**Oryza sativa Cell death associated protein (Os05g0410200)**

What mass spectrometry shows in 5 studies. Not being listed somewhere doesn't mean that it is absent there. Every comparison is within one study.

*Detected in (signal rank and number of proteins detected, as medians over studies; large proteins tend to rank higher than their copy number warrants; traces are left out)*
cultured cells — rank 400 of 1900 (1 study)
leaf — rank 900 of 7700 (2 studies, 840 to 970)
shoot — rank 1000 of 4300 (1 study)
shoot (Oryza sativa with Rhizoctonia solani) — rank 1100 of 4300 (1 study)
seedling — rank 1500 of 4200 (1 study)